**ODAD2 – Outer dynein arm-docking complex subunit 2 in Homo sapiens**

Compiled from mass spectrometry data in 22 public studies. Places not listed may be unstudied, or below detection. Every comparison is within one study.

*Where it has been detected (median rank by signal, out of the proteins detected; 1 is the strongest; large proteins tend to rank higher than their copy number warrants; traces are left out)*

  nasal epithelium ALI culture  #640 of 4300 (1 study)
  nasal epithelium ALI culture (Homo sapiens with Severe acute respiratory syndrome coronavirus 2)  #670 of 4300 (1 study)
  sperm  #750 of 3300 (8 studies, middle half 670 to 950)
  pancreatic cancer cells  #1500 of 6300 (1 study)
  urinary bladder  #820 of 1600 (1 study)
  air-liquid interface bronchial epithelial cultures (Homo sapiens with Rhinovirus C)  #1000 of 1900 (1 study)
  cerebellum  #2300 of 3900 (1 study)
  honeycomb cyst airway  #2300 of 3500 (1 study)
  testis  #3000 of 5700 (1 study)
  bronchoalveolar lavage fluid  #2800 of 4600 (1 study)
  bronchial epithelial cells  #2500 of 3700 (1 study)
  ovarian clear cell carcinoma cells  #3600 of 6100 (1 study)
  HCT116 cells  #6200 of 11000 (1 study)
  hippocampal graft (Homo sapiens with Mus musculus)  #5300 of 7600 (1 study)

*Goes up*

  laser-microdissected epithelial cells from human fallopian tube lesions and high-grade serous carcinoma; invasive carcinoma vs FOXJ1-negative epithelium: 3.1× (n=6)

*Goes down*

  human iPSC-derived cells carrying doxycycline-inducible NGN2, cultured feeder-free; day 7 of neuronal induction vs undifferentiated iPSCs: quantified only in iPSC (n=3)
  human iPSC-derived cells carrying doxycycline-inducible NGN2, cultured feeder-free; day 14 of neuronal induction vs undifferentiated iPSCs: quantified only in iPSC (n=3)

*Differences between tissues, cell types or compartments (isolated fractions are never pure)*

  laser-microdissected epithelial cells from human fallopian tube lesions and high-grade serous carcinoma; FOXJ1-positive vs FOXJ1-negative epithelium: 2.5× higher (n=25)